== Annotated metabolites in the hepatopancreas of adult female common prawns (Palaemon serratus) ==

The hepatopancreas, the crustacean digestive gland that combines absorptive, storage and detoxifying roles similar to those of the vertebrate liver and pancreas, was dissected from mature, gravid female common prawns. Extracts in 75% methanol were analysed by untargeted reversed-phase LC-MS in positive ion mode. The study compared organs and sexes to judge how much such differences could bias ecotoxicological metabolomics.

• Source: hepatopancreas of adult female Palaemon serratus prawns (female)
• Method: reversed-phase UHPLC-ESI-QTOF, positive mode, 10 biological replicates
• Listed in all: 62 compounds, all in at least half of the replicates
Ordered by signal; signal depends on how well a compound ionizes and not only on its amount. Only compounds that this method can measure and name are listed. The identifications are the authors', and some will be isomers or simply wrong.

LPC 20:5; LPC 22:6; LPC 16:1; Ile-Val; Leucyl-Valine; Leu-Phe; Phe-Ala; Tryptophan; Ile-Ile; dGMP; Indole-3-acrylic acid; Alanyltyrosine; Ile-Leu; 6-Hydroxymelatonin.
Isoleucyl-Phenylalanine: seen in 8 of 10; Phenylalanyl-glutamic acid; Guanosine; Leu-Pro-Leu; Tyr-Leu; Glycyl-Phenylalanine; Leu-Trp; Val-Tyr; Pantothenic acid; LPC 18:2; LPC 22:5; CAR 5:0; Valyl-tryptophan; GMP.
Leu-Gly-Ile; LPC 16:0; Phe-Pro; Leu-Gly-Leu; Glycylleucine; Leucyl-Leucine: seen in 9 of 10; cGMP; Thr-Val-Ile; Glu-Val-Phe; Riboflavin; LPC 18:3; Glu-Phe; Glutathione disulfide; Tyr-Pro: seen in 9 of 10.
LPE 18:1: seen in 9 of 10; LPC 18:4; Phe-Trp; IMP; Tyr-Phe; S-Adenosylhomocysteine; Thr-Val-Leu; Ser-Tyr; Trp-Met; Mannose 1-phosphate; CAR 6:0; LPC 20:2; LPC 17:0; D-Phenylalanine.
CAR 12:0; LPC O-18:1; dAMP: seen in 9 of 10; Fructose 1-phosphate: seen in 9 of 10; CAR 10:0; N-Formylhistidine: seen in 8 of 10.

Besides omega-3 lysophosphatidylcholines, many short hydrophobic peptides (Ile-Val, Leu-Val, Leu-Phe, Ile-Ile) rank highly, consistent with protein digestion in this organ. Leucine and isoleucine have the same mass, so the exact sequence of these dipeptides is uncertain.